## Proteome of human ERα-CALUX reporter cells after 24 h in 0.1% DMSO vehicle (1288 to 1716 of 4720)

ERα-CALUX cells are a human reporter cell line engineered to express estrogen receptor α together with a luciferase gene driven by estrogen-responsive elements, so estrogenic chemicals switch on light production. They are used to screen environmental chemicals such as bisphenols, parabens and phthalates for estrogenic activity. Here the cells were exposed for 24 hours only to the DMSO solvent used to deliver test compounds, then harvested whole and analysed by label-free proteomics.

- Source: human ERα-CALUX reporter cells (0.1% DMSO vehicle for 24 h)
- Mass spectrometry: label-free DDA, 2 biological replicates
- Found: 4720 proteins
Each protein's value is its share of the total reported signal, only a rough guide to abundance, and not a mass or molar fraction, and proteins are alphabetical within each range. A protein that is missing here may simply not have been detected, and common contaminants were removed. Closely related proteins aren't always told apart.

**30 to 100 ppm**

| gene name | accession | protein |
| --- | --- | --- |
| AARS2 | Q5JTZ9 | Alanine--tRNA ligase, mitochondrial |
| ACACA | Q13085 | Acetyl-CoA carboxylase 1 |
| ACBD3 | Q9H3P7 | Golgi resident protein GCP60 |
| ADRM1 | Q16186 | Proteasomal ubiquitin receptor ADRM1 |
| AFG3L2 | Q9Y4W6 | Mitochondrial inner membrane m-AAA protease component AFG3L2 |
| AGFG1 | P52594 | Arf-GAP domain and FG repeat-containing protein 1 |
| AHCTF1 | Q8WYP5 | Protein ELYS |
| AHCYL1/AHCYL2 | O43865 | S-adenosylhomocysteine hydrolase-like protein 1 |
| AIP | O00170 | AH receptor-interacting protein |
| AK4 | P27144 | Adenylate kinase 4, mitochondrial |
| AKAP8 | O43823 | A-kinase anchor protein 8 |
| AKR1A1 | P14550 | Aldo-keto reductase family 1 member A1 |
| AKR1B1 | P15121 | Aldo-keto reductase family 1 member B1 |
| ALDH4A1 | P30038 | Delta-1-pyrroline-5-carboxylate dehydrogenase, mitochondrial |
| AMPD2 | Q01433 | AMP deaminase 2 |
| AP1B1 | Q10567 | AP-1 complex subunit beta-1 |
| AP3D1 | O14617 | AP-3 complex subunit delta-1 |
| APEH | P13798 | Acylamino-acid-releasing enzyme |
| AQR | O60306 | RNA helicase aquarius |
| ARHGAP1 | Q07960 | Rho GTPase-activating protein 1 |
| ARID1A | O14497 | AT-rich interactive domain-containing protein 1A |
| ARL6IP5 | O75915 | PRA1 family protein 3 |
| ARPC3 | O15145 | Actin-related protein 2/3 complex subunit 3 |
| ARPC4 | P59998 | Actin-related protein 2/3 complex subunit 4 |
| ASH2L | Q9UBL3 | Set1/Ash2 histone methyltransferase complex subunit ASH2 |
| ATAD1 | Q8NBU5 | Outer mitochondrial transmembrane helix translocase |
| ATL1 | Q8WXF7 | Atlastin-1 |
| ATP6V1B2 | P21281 | V-type proton ATPase subunit B, brain isoform |
| ATXN2 | Q99700 | Ataxin-2 |
| ATXN2L | Q8WWM7 | Ataxin-2-like protein |
| B2M | P61769 | Beta-2-microglobulin |
| BLVRA | P53004 | Biliverdin reductase A |
| BRIX1 | Q8TDN6 | Ribosome biogenesis protein BRX1 homolog |
| CADM3 | Q8N126 | Cell adhesion molecule 3 |
| CAMK2G | Q13555 | Calcium/calmodulin-dependent protein kinase type II subunit gamma |
| CAPG | P40121 | Macrophage-capping protein |
| CAPN1 | P07384 | Calpain-1 catalytic subunit |
| CAPZA2 | P47755 | F-actin-capping protein subunit alpha-2 |
| CARHSP1 | Q9Y2V2 | Calcium-regulated heat-stable protein 1 |
| CBX1 | P83916 | Chromobox protein homolog 1 |
| CCDC124 | Q96CT7 | Coiled-coil domain-containing protein 124 |
| CCNB1 | P14635 | G2/mitotic-specific cyclin-B1 |
| CD63 | P08962 | CD63 antigen |
| CD81 | P60033 | CD81 antigen |
| CD99 | P14209 | CD99 antigen |
| CEP170 | Q5SW79 | Centrosomal protein of 170 kDa |
| CHAMP1 | Q96JM3 | Chromosome alignment-maintaining phosphoprotein 1 |
| CHCHD2/CHCHD2P9 | Q9Y6H1 | Coiled-coil-helix-coiled-coil-helix domain-containing protein 2 |
| CHCHD3 | Q9NX63 | MICOS complex subunit MIC19 |
| CISD2 | Q8N5K1 | CDGSH iron-sulfur domain-containing protein 2 |
| CLASP1 | Q7Z460 | CLIP-associating protein 1 |
| CLNS1A | P54105 | Methylosome subunit pICln |
| CLPX | O76031 | ATP-dependent clpX-like chaperone, mitochondrial |
| CLU | P10909 | Clusterin |
| CMPK1 | P30085 | UMP-CMP kinase |
| CMSS1 | Q9BQ75 | Protein CMSS1 |
| CNOT1 | A5YKK6 | CCR4-NOT transcription complex subunit 1 |
| CNPY3 | Q9BT09 | Protein canopy homolog 3 |
| COA3 | Q9Y2R0 | Cytochrome c oxidase assembly factor 3 homolog, mitochondrial |
| COL5A1 | P20908 | Collagen alpha-1(V) chain |
| COLGALT1 | Q8NBJ5 | Procollagen galactosyltransferase 1 |
| COPS5 | Q92905 | COP9 signalosome complex subunit 5 |
| COPS6 | Q7L5N1 | COP9 signalosome complex subunit 6 |
| COPS8 | Q99627 | COP9 signalosome complex subunit 8 |
| COTL1 | Q14019 | Coactosin-like protein |
| COX5B | P10606 | Cytochrome c oxidase subunit 5B, mitochondrial |
| COX6B1 | P14854 | Cytochrome c oxidase subunit 6B1 |
| CPSF1 | Q10570 | Cleavage and polyadenylation specificity factor subunit 1 |
| CPSF2 | Q9P2I0 | Cleavage and polyadenylation specificity factor subunit 2 |
| CRKL | P46109 | Crk-like protein |
| CROCC | Q5TZA2 | Rootletin |
| CSNK2B | P67870 | Casein kinase II subunit beta |
| CSTF2 | P33240 | Cleavage stimulation factor subunit 2 |
| CTTNBP2NL | Q9P2B4 | CTTNBP2 N-terminal-like protein |
| CUL4B | Q13620 | Cullin-4B |
| CYP51A1 | Q16850 | Lanosterol 14-alpha demethylase |
| DAD1 | P61803 | Dolichyl-diphosphooligosaccharide--protein glycosyltransferase subunit DAD1 |
| DAP3 | P51398 | Small ribosomal subunit protein mS29 |
| DBI | P07108 | Acyl-CoA-binding protein |
| DCAF13 | Q9NV06 | DDB1- and CUL4-associated factor 13 |
| DCTN4 | Q9UJW0 | Dynactin subunit 4 |
| DDAH2 | O95865 | Putative hydrolase DDAH2 |
| DDRGK1 | Q96HY6 | DDRGK domain-containing protein 1 |
| DDT/DDTL | P30046 | D-dopachrome decarboxylase |
| DDX10 | Q13206 | Probable ATP-dependent RNA helicase DDX10 |
| DDX24 | Q9GZR7 | ATP-dependent RNA helicase DDX24 |
| DDX54 | Q8TDD1 | ATP-dependent RNA helicase DDX54 |
| DDX56 | Q9NY93 | Probable ATP-dependent RNA helicase DDX56 |
| DENR | O43583 | Density-regulated protein |
| DHRS7 | Q9Y394 | Dehydrogenase/reductase SDR family member 7 |
| DIS3 | Q9Y2L1 | Exosome complex exonuclease RRP44 |
| DLAT | P10515 | Dihydrolipoyllysine-residue acetyltransferase component of pyruvate dehydrogenase complex, mitochondrial |
| DLG1 | Q12959 | Disks large homolog 1 |
| DNAJB1 | P25685 | DnaJ homolog subfamily B member 1 |
| DNAJC5 | Q9H3Z4 | DnaJ homolog subfamily C member 5 |
| DNAJC7 | Q99615 | DnaJ homolog subfamily C member 7 |
| DNPEP | Q9ULA0 | Aspartyl aminopeptidase |
| DNTTIP2 | Q5QJE6 | Deoxynucleotidyltransferase terminal-interacting protein 2 |
| DOCK7 | Q96N67 | Dedicator of cytokinesis protein 7 |
| DYNC1LI2 | O43237 | Cytoplasmic dynein 1 light intermediate chain 2 |
| ECE1 | P42892 | Endothelin-converting enzyme 1 |
| ECI1 | P42126 | Enoyl-CoA delta isomerase 1, mitochondrial |
| ECPAS | Q5VYK3 | Proteasome adapter and scaffold protein ECM29 |
| EDC4 | Q6P2E9 | Enhancer of mRNA-decapping protein 4 |
| EEF1A2 | Q05639 | Elongation factor 1-alpha 2 |
| EEF1E1 | O43324 | Eukaryotic translation elongation factor 1 epsilon-1 |
| EHD4 | Q9H223 | EH domain-containing protein 4 |
| EIF2B2 | P49770 | Translation initiation factor eIF2B subunit beta |
| EIF3F | O00303 | Eukaryotic translation initiation factor 3 subunit F |
| EIF3K | Q9UBQ5 | Eukaryotic translation initiation factor 3 subunit K |
| EIF4A2 | Q14240 | Eukaryotic initiation factor 4A-II |
| ELOVL1 | Q9BW60 | Very long chain fatty acid elongase 1 |
| EMC2 | Q15006 | ER membrane protein complex subunit 2 |
| EPHA2 | P29317 | Ephrin type-A receptor 2 |
| ERBIN | Q96RT1 | Erbin |
| ERGIC3 | Q9Y282 | Endoplasmic reticulum-Golgi intermediate compartment protein 3 |
| ERLIN1 | O75477 | Erlin-1 |
| ESD | P10768 | S-formylglutathione hydrolase |
| EXOC4 | Q96A65 | Exocyst complex component 4 |
| EXOC7 | Q9UPT5 | Exocyst complex component 7 |
| EXOSC6 | Q5RKV6 | Exosome complex component MTR3 |
| FABP5 | Q01469 | Fatty acid-binding protein 5 |
| FAHD2A | Q96GK7 | Oxaloacetate tautomerase FAHD2A, mitochondrial |
| FAM50A | Q14320 | Protein FAM50A |
| FHOD1 | Q9Y613 | FH1/FH2 domain-containing protein 1 |
| FKBP1A | P62942 | Peptidyl-prolyl cis-trans isomerase FKBP1A |
| FKBP8 | Q14318 | Peptidyl-prolyl cis-trans isomerase FKBP8 |
| FLOT2 | Q14254 | Flotillin-2 |
| FTH1 | P02794 | Ferritin heavy chain |
| FXR2 | P51116 | RNA-binding protein FXR2 |
| GBA1 | P04062 | Lysosomal acid glucosylceramidase |
| GBE1 | Q04446 | 1,4-alpha-glucan-branching enzyme |
| GBF1 | Q92538 | Golgi-specific brefeldin A-resistance guanine nucleotide exchange factor 1 |
| GEMIN5 | Q8TEQ6 | Gem-associated protein 5 |
| GGCT | O75223 | Gamma-glutamylcyclotransferase |
| GIPC1 | O14908 | PDZ domain-containing protein GIPC1 |
| GLG1 | Q92896 | Golgi apparatus protein 1 |
| GNA13 | Q14344 | Guanine nucleotide-binding protein subunit alpha-13 |
| GNAS | Q5JWF2 | Guanine nucleotide-binding protein G(s) subunit alpha isoforms XLas |
| GOLGA2 | Q08379 | Golgin subfamily A member 2 |
| GOLGA3 | Q08378 | Golgin subfamily A member 3 |
| GPC4 | O75487 | Glypican-4 |
| GPS1 | Q13098 | COP9 signalosome complex subunit 1 |
| GRPEL1 | Q9HAV7 | GrpE protein homolog 1, mitochondrial |
| GSS | P48637 | Glutathione synthetase |
| GSTK1 | Q9Y2Q3 | Glutathione S-transferase kappa 1 |
| GTF2I | P78347 | General transcription factor II-I |
| GTF3C4 | Q9UKN8 | General transcription factor 3C polypeptide 4 |
| GTPBP4 | Q9BZE4 | GTP-binding protein 4 |
| HARS1 | P12081 | Histidine--tRNA ligase, cytoplasmic |
| HAT1 | O14929 | Histone acetyltransferase type B catalytic subunit |
| HEATR1 | Q9H583 | HEAT repeat-containing protein 1 |
| HIBCH | Q6NVY1 | 3-hydroxyisobutyryl-CoA hydrolase, mitochondrial |
| HIP1R | O75146 | Huntingtin-interacting protein 1-related protein |
| HLA-B | P01889 | HLA class I histocompatibility antigen, B alpha chain |
| HMGA2 | P52926 | High mobility group protein HMGI-C |
| HMOX1 | P09601 | Heme oxygenase 1 |
| HSBP1 | O75506 | Heat shock factor-binding protein 1 |
| HSD17B11 | Q8NBQ5 | Estradiol 17-beta-dehydrogenase 11 |
| HSPA13 | P48723 | Heat shock 70 kDa protein 13 |
| HSPE1-MOB4 | S4R3N1 | 10 kDa heat shock protein, mitochondrial |
| IDH3A | P50213 | Isocitrate dehydrogenase [NAD] subunit alpha, mitochondrial |
| IK | Q13123 | Protein Red |
| IQGAP3 | Q86VI3 | Ras GTPase-activating-like protein IQGAP3 |
| ISG20L2 | Q9H9L3 | Interferon-stimulated 20 kDa exonuclease-like 2 |
| IVD | P26440 | Isovaleryl-CoA dehydrogenase, mitochondrial |
| IWS1 | Q96ST2 | Protein IWS1 homolog |
| JUP | P14923 | Junction plakoglobin |
| KGD4 | P82909 | Alpha-ketoglutarate dehydrogenase component 4 |
| KIF23 | Q02241 | Kinesin-like protein KIF23 |
| KIF2A | O00139 | Kinesin-like protein KIF2A |
| KIF2C | Q99661 | Kinesin-like protein KIF2C |
| KLC1 | Q07866 | Kinesin light chain 1 |
| KLC2 | Q9H0B6 | Kinesin light chain 2 |
| LAMC1 | P11047 | Laminin subunit gamma-1 |
| LGALS3 | P17931 | Galectin-3 |
| LONP1 | P36776 | Lon protease homolog, mitochondrial |
| LSM14B | Q9BX40 | Protein LSM14 homolog B |
| LSM2 | Q9Y333 | U6 snRNA-associated Sm-like protein LSm2 |
| LSM6 | P62312 | U6 snRNA-associated Sm-like protein LSm6 |
| LSS | P48449 | Lanosterol synthase |
| LTN1 | O94822 | E3 ubiquitin-protein ligase listerin |
| MAGEC1 | O60732 | Melanoma-associated antigen C1 |
| MAGED1 | Q9Y5V3 | Melanoma-associated antigen D1 |
| MAOA | P21397 | Amine oxidase [flavin-containing] A |
| MAP1S | Q66K74 | Microtubule-associated protein 1S |
| MAP2K1 | Q02750 | Dual specificity mitogen-activated protein kinase kinase 1 |
| MAP2K2 | P36507 | Dual specificity mitogen-activated protein kinase kinase 2 |
| MAP4K4 | O95819 | Mitogen-activated protein kinase kinase kinase kinase 4 |
| MBOAT7 | Q96N66 | Membrane-bound acylglycerophosphatidylinositol O-acyltransferase MBOAT7 |
| MCFD2 | Q8NI22 | Multiple coagulation factor deficiency protein 2 |
| MCU | Q8NE86 | Calcium uniporter protein, mitochondrial |
| MFAP1 | P55081 | Microfibrillar-associated protein 1 |
| MICALL1 | Q8N3F8 | MICAL-like protein 1 |
| MIF | P14174 | Macrophage migration inhibitory factor |
| MISP | Q8IVT2 | Mitotic interactor and substrate of PLK1 |
| MMUT | P22033 | Methylmalonyl-CoA mutase, mitochondrial |
| MOB1A/MOB1B | Q9H8S9 | MOB kinase activator 1A |
| MOV10 | Q9HCE1 | Helicase MOV-10 |
| MPST | P25325 | 3-mercaptopyruvate sulfurtransferase |
| MRC2 | Q9UBG0 | C-type mannose receptor 2 |
| MRPL1 | Q9BYD6 | Large ribosomal subunit protein uL1m |
| MRPL14 | Q6P1L8 | Large ribosomal subunit protein uL14m |
| MRPL15 | Q9P015 | Large ribosomal subunit protein uL15m |
| MRPL46 | Q9H2W6 | Large ribosomal subunit protein mL46 |
| MRPS22 | P82650 | Small ribosomal subunit protein mS22 |
| MRPS23 | Q9Y3D9 | Small ribosomal subunit protein mS23 |
| MRPS27 | Q92552 | Small ribosomal subunit protein mS27 |
| MRPS30 | Q9NP92 | Large ribosomal subunit protein mL65 |
| MRPS7 | Q9Y2R9 | Small ribosomal subunit protein uS7m |
| MRTO4 | Q9UKD2 | mRNA turnover protein 4 homolog |
| MT-CO2 | P00403 | Cytochrome c oxidase subunit 2 |
| MTX1 | Q13505 | Metaxin-1 |
| MYH14 | Q7Z406 | Myosin-14 |
| MYO6 | Q9UM54 | Unconventional myosin-VI |
| MYOF | Q9NZM1 | Myoferlin |
| NAA15 | Q9BXJ9 | N-alpha-acetyltransferase 15, NatA auxiliary subunit |
| NANS | Q9NR45 | N-acetylneuraminate-9-phosphate synthase |
| NAPG | Q99747 | Gamma-soluble NSF attachment protein |
| NCBP1 | Q09161 | Nuclear cap-binding protein subunit 1 |
| NCLN | Q969V3 | BOS complex subunit NCLN |
| NDUFA9 | Q16795 | NADH dehydrogenase [ubiquinone] 1 alpha subcomplex subunit 9, mitochondrial |
| NEMF | O60524 | Ribosome quality control complex subunit NEMF |
| NFIC | P08651 | Nuclear factor 1 C-type |
| NFU1 | Q9UMS0 | NFU1 iron-sulfur cluster scaffold homolog, mitochondrial |
| NGDN | Q8NEJ9 | Neuroguidin |
| NOC2L | Q9Y3T9 | Nucleolar complex protein 2 homolog |
| NOL6 | Q9H6R4 | Nucleolar protein 6 |
| NOLC1 | Q14978 | Nucleolar and coiled-body phosphoprotein 1 |
| NOP16 | Q9Y3C1 | Nucleolar protein 16 |
| NPLOC4 | Q8TAT6 | Nuclear protein localization protein 4 homolog |
| NPM3 | O75607 | Nucleoplasmin-3 |
| NRDC | O43847 | Nardilysin |
| NUCB1 | Q02818 | Nucleobindin-1 |
| NUF2 | Q9BZD4 | Kinetochore protein Nuf2 |
| NUP188 | Q5SRE5 | Nucleoporin NUP188 |
| NUP205 | Q92621 | Nuclear pore complex protein Nup205 |
| NUP35 | Q8NFH5 | Nucleoporin NUP35 |
| NUP54 | Q7Z3B4 | Nucleoporin p54 |
| NUP85 | Q9BW27 | Nuclear pore complex protein Nup85 |
| NUP88 | Q99567 | Nuclear pore complex protein Nup88 |
| OGFR | Q9NZT2 | Opioid growth factor receptor |
| OGT | O15294 | UDP-N-acetylglucosamine--peptide N-acetylglucosaminyltransferase 110 kDa subunit |
| OSBP | P22059 | Oxysterol-binding protein 1 |
| OTUB1 | Q96FW1 | Ubiquitin thioesterase OTUB1 |
| OXA1L | Q15070 | Mitochondrial inner membrane protein OXA1L |
| PABPC4 | Q13310 | Polyadenylate-binding protein 4 |
| PAFAH1B1 | P43034 | Platelet-activating factor acetylhydrolase IB subunit beta |
| PAK4 | O96013 | Serine/threonine-protein kinase PAK 4 |
| PALS2 | Q9NZW5 | Protein PALS2 |
| PBK | Q96KB5 | Lymphokine-activated killer T-cell-originated protein kinase |
| PCBD1 | P61457 | Pterin-4-alpha-carbinolamine dehydratase |
| PDCD5 | O14737 | Programmed cell death protein 5 |
| PDHX | O00330 | Pyruvate dehydrogenase protein X component, mitochondrial |
| PEPD | P12955 | Xaa-Pro dipeptidase |
| PEX19 | P40855 | Peroxisomal biogenesis factor 19 |
| PFDN6 | O15212 | Prefoldin subunit 6 |
| PFKL | P17858 | ATP-dependent 6-phosphofructokinase, liver type |
| PFKM | P08237 | ATP-dependent 6-phosphofructokinase, muscle type |
| PFKP | Q01813 | ATP-dependent 6-phosphofructokinase, platelet type |
| PGM3 | O95394 | Phosphoacetylglucosamine mutase |
| PHF3 | Q92576 | PHD finger protein 3 |
| PHLDB1 | Q86UU1 | Pleckstrin homology-like domain family B member 1 |
| PICALM | Q13492 | Phosphatidylinositol-binding clathrin assembly protein |
| PIP4K2C | Q8TBX8 | Phosphatidylinositol 5-phosphate 4-kinase type-2 gamma |
| PMM2 | O15305 | Phosphomannomutase 2 |
| PMPCA | Q10713 | Mitochondrial-processing peptidase subunit alpha |
| PMPCB | O75439 | Mitochondrial-processing peptidase subunit beta |
| PODXL | O00592 | Podocalyxin |
| POGZ | Q7Z3K3 | Pogo transposable element with ZNF domain |
| POLDIP2 | Q9Y2S7 | Polymerase delta-interacting protein 2 |
| POLDIP3 | Q9BY77 | Polymerase delta-interacting protein 3 |
| POLR1A | O95602 | DNA-directed RNA polymerase I subunit RPA1 |
| POLR1C | O15160 | DNA-directed RNA polymerases I and III subunit RPAC1 |
| POLR1G | O15446 | DNA-directed RNA polymerase I subunit RPA34 |
| POLR2A | P24928 | DNA-directed RNA polymerase II subunit RPB1 |
| POLR2E | P19388 | DNA-directed RNA polymerases I, II, and III subunit RPABC1 |
| PON2 | Q15165 | Serum paraoxonase/arylesterase 2 |
| PPM1A | P35813 | Protein phosphatase 1A |
| PPP1CC | P36873 | Serine/threonine-protein phosphatase PP1-gamma catalytic subunit |
| PPP1R14B | Q96C90 | Protein phosphatase 1 regulatory subunit 14B |
| PPP1R18 | Q6NYC8 | Phostensin |
| PPP2R2A | P63151 | Serine/threonine-protein phosphatase 2A 55 kDa regulatory subunit B alpha isoform |
| PPP4R2 | Q9NY27 | Serine/threonine-protein phosphatase 4 regulatory subunit 2 |
| PPP5C | P53041 | Serine/threonine-protein phosphatase 5 |
| PRAF2 | O60831 | PRA1 family protein 2 |
| PRKCA | P17252 | Protein kinase C alpha type |
| PRKRA | O75569 | Interferon-inducible double-stranded RNA-dependent protein kinase activator A |
| PRPF3 | O43395 | U4/U6 small nuclear ribonucleoprotein Prp3 |
| PRPS1/PRPS1L1 | P60891 | Ribose-phosphate pyrophosphokinase 1 |
| PRPSAP2 | O60256 | Phosphoribosyl pyrophosphate synthase-associated protein 2 |
| PSMA2 | P25787 | Proteasome subunit alpha type-2 |
| PSMB3 | P49720 | Proteasome subunit beta type-3 |
| PSMB6 | P28072 | Proteasome subunit beta type-6 |
| PSMD8 | P48556 | 26S proteasome non-ATPase regulatory subunit 8 |
| PSME3 | P61289 | Proteasome activator complex subunit 3 |
| PSME4 | Q14997 | Proteasome activator complex subunit 4 |
| PTGES3 | Q15185 | Prostaglandin E synthase 3 |
| PTPN1 | P18031 | Tyrosine-protein phosphatase non-receptor type 1 |
| PUM3 | Q15397 | Pumilio homolog 3 |
| PYM1 | Q9BRP8 | Partner of Y14 and mago |
| RAB18 | Q9NP72 | Ras-related protein Rab-18 |
| RAB1A | P62820 | Ras-related protein Rab-1A |
| RAB23 | Q9ULC3 | Ras-related protein Rab-23 |
| RAB32 | Q13637 | Ras-related protein Rab-32 |
| RAB8A | P61006 | Ras-related protein Rab-8A |
| RAD50 | Q92878 | DNA repair protein RAD50 |
| RALA | P11233 | Ras-related protein Ral-A |
| RAP1A | P62834 | Ras-related protein Rap-1A |
| RAP2B/RAP2A | P61225 | Ras-related protein Rap-2b |
| RAVER1 | Q8IY67 | Ribonucleoprotein PTB-binding 1 |
| RBM12 | Q9NTZ6 | RNA-binding protein 12 |
| REXO2 | Q9Y3B8 | Oligoribonuclease, mitochondrial |
| RFC1 | P35251 | Replication factor C subunit 1 |
| RIC8A | Q9NPQ8 | Chaperone Ric-8A |
| RMDN1 | Q96DB5 | Regulator of microtubule dynamics protein 1 |
| RNF20 | Q5VTR2 | E3 ubiquitin-protein ligase BRE1A |
| RNH1 | P13489 | Ribonuclease inhibitor |
| RPL30 | P62888 | Large ribosomal subunit protein eL30 |
| RPL35A | P18077 | Large ribosomal subunit protein eL33 |
| RPL7L1 | Q6DKI1 | Ribosomal protein uL30-like |
| RPLP1 | P05386 | Large ribosomal subunit protein P1 |
| RRAS2 | P62070 | Ras-related protein R-Ras2 |
| RRM2B | Q7LG56 | Ribonucleoside-diphosphate reductase subunit M2 B |
| RRP1B | Q14684 | Ribosomal RNA processing protein 1 homolog B |
| RRP9 | O43818 | U3 small nucleolar RNA-interacting protein 2 |
| RRS1 | Q15050 | Ribosome biogenesis regulatory protein homolog |
| RSF1 | Q96T23 | Remodeling and spacing factor 1 |
| S100A11 | P31949 | Protein S100-A11 |
| S100A13 | Q99584 | Protein S100-A13 |
| S100A16 | Q96FQ6 | Protein S100-A16 |
| SAE1 | Q9UBE0 | SUMO-activating enzyme subunit 1 |
| SAFB2 | Q14151 | Scaffold attachment factor B2 |
| SAMM50 | Q9Y512 | Sorting and assembly machinery component 50 homolog |
| SAR1B | Q9Y6B6 | Small COPII coat GTPase SAR1B |
| SARS2 | Q9NP81 | Serine--tRNA ligase, mitochondrial |
| SART3 | Q15020 | Spliceosome associated factor 3, U4/U6 recycling protein |
| SBDS | Q9Y3A5 | Ribosome maturation protein SBDS |
| SCD | O00767 | Stearoyl-CoA desaturase |
| SCRN1 | Q12765 | Secernin-1 |
| SDC2 | P34741 | Syndecan-2 |
| SDF2L1 | Q9HCN8 | Stromal cell-derived factor 2-like protein 1 |
| SEC23A | Q15436 | Protein transport protein Sec23A |
| SEC23IP | Q9Y6Y8 | SEC23-interacting protein |
| SEC61G | P60059 | Protein transport protein Sec61 subunit gamma |
| SEH1L | Q96EE3 | Nucleoporin SEH1 |
| SEPHS1 | P49903 | Selenide, water dikinase 1 |
| SEPTIN8 | Q92599 | Septin-8 |
| SF3A2 | Q15428 | Splicing factor 3A subunit 2 |
| SH3GL1 | Q99961 | Endophilin-A2 |
| SIN3A | Q96ST3 | Paired amphipathic helix protein Sin3a |
| SLC12A2 | P55011 | Solute carrier family 12 member 2 |
| SLC25A11 | Q02978 | Mitochondrial 2-oxoglutarate/malate carrier protein |
| SLC30A1 | Q9Y6M5 | Proton-coupled zinc antiporter SLC30A1 |
| SLC4A1AP | Q9BWU0 | Kanadaptin |
| SLMAP | Q14BN4 | Sarcolemmal membrane-associated protein |
| SMARCA4 | P51532 | SWI/SNF-related matrix-associated actin-dependent regulator of chromatin subfamily A member 4 |
| SNAP29 | O95721 | Synaptosomal-associated protein 29 |
| SNRPB/SNRPN | P14678 | Small nuclear ribonucleoprotein-associated proteins B and B' |
| SNX6 | Q9UNH7 | Sorting nexin-6 |
| SOAT1 | P35610 | Sterol O-acyltransferase 1 |
| SORD | Q00796 | Sorbitol dehydrogenase |
| SPARC | P09486 | SPARC |
| SPATS2L | Q9NUQ6 | SPATS2-like protein |
| SPC24 | Q8NBT2 | Kinetochore protein Spc24 |
| SPECC1L | Q69YQ0 | Cytospin-A |
| SQLE | Q14534 | Squalene monooxygenase |
| SQSTM1 | Q13501 | Sequestosome-1 |
| SRP9 | P49458 | Signal recognition particle 9 kDa protein |
| SRPK1 | Q96SB4 | SRSF protein kinase 1 |
| SRSF11 | Q05519 | Serine/arginine-rich splicing factor 11 |
| SSR4 | P51571 | Translocon-associated protein subunit delta |
| STAU2 | Q9NUL3 | Double-stranded RNA-binding protein Staufen homolog 2 |
| STEAP3 | Q658P3 | Metalloreductase STEAP3 |
| STRN | O43815 | Striatin |
| STX5 | Q13190 | Syntaxin-5 |
| SUCLG1 | P53597 | Succinate--CoA ligase [ADP/GDP-forming] subunit alpha, mitochondrial |
| SUCLG2 | Q96I99 | Succinate--CoA ligase [GDP-forming] subunit beta, mitochondrial |
| SUN2 | Q9UH99 | SUN domain-containing protein 2 |
| SUPT5H | O00267 | Transcription elongation factor SPT5 |
| SUPT6H | Q7KZ85 | Transcription elongation factor SPT6 |
| TATDN1 | Q6P1N9 | Deoxyribonuclease TATDN1 |
| TCEA1 | P23193 | Transcription elongation factor A protein 1 |
| TEX2 | Q8IWB9 | Testis-expressed protein 2 |
| TFRC | P02786 | Transferrin receptor protein 1 |
| TIAL1 | Q01085 | Nucleolysin TIAR |
| TMED4 | Q7Z7H5 | Transmembrane emp24 domain-containing protein 4 |
| TMEM109 | Q9BVC6 | Voltage-gated monoatomic cation channel TMEM109 |
| TMEM214 | Q6NUQ4 | Transmembrane protein 214 |
| TMEM33 | P57088 | Transmembrane protein 33 |
| TNS1 | Q9HBL0 | Tensin-1 |
| TOMM20 | Q15388 | Mitochondrial import receptor subunit TOM20 homolog |
| TOMM34 | Q15785 | Mitochondrial import receptor subunit TOM34 |
| TOP2B | Q02880 | DNA topoisomerase 2-beta |
| TP53I11 | E9PIK4 | Tumor protein p53-inducible protein 11 |
| TPD52 | P55327 | Tumor protein D52 |
| TRIM4 | Q9C037 | E3 ubiquitin-protein ligase TRIM4 |
| TRIP6 | Q15654 | Thyroid receptor-interacting protein 6 |
| TRMT10C | Q7L0Y3 | tRNA methyltransferase 10 homolog C |
| TRMT6 | Q9UJA5 | tRNA (adenine(58)-N(1))-methyltransferase non-catalytic subunit TRM6 |
| TSFM | P43897 | Elongation factor Ts, mitochondrial |
| TTN | Q8WZ42 | Titin |
| TUBA1C | Q9BQE3 | Tubulin alpha-1C chain |
| U2AF1 | Q01081 | Splicing factor U2AF 35 kDa subunit |
| UBE2K | P61086 | Ubiquitin-conjugating enzyme E2 K |
| UBQLN1 | Q9UMX0 | Ubiquilin-1 |
| UFL1 | O94874 | E3 UFM1-protein ligase 1 |
| UNC45A | Q9H3U1 | Protein unc-45 homolog A |
| USP10 | Q14694 | Ubiquitin carboxyl-terminal hydrolase 10 |
| USP11 | P51784 | Ubiquitin carboxyl-terminal hydrolase 11 |
| UTP15 | Q8TED0 | U3 small nucleolar RNA-associated protein 15 homolog |
| VMP1 | Q96GC9 | Vacuole membrane protein 1 |
| VPS4B | O75351 | Vacuolar protein sorting-associated protein 4B |
| VTI1B | Q9UEU0 | Vesicle transport through interaction with t-SNAREs homolog 1B |
| WAPL | Q7Z5K2 | Wings apart-like protein homolog |
| WARS1 | P23381 | Tryptophan--tRNA ligase, cytoplasmic |
| WDR18 | Q9BV38 | WD repeat-containing protein 18 |
| WDR46 | O15213 | WD repeat-containing protein 46 |
| WTAP | Q15007 | Pre-mRNA-splicing regulator WTAP |
| XPO5 | Q9HAV4 | Exportin-5 |
| YES1 | P07947 | Tyrosine-protein kinase Yes |
| YTHDF2 | Q9Y5A9 | YTH domain-containing family protein 2 |
| YTHDF3 | Q7Z739 | YTH domain-containing family protein 3 |
| ZC3H15 | Q8WU90 | Zinc finger CCCH domain-containing protein 15 |
| ZC3H18 | Q86VM9 | Zinc finger CCCH domain-containing protein 18 |
| ZC3HAV1 | Q7Z2W4 | Zinc finger CCCH-type antiviral protein 1 |
| ZMPSTE24 | O75844 | CAAX prenyl protease 1 homolog |
| ZNF512 | Q96ME7 | Zinc finger protein 512 |
| ZW10 | O43264 | Centromere/kinetochore protein zw10 homolog |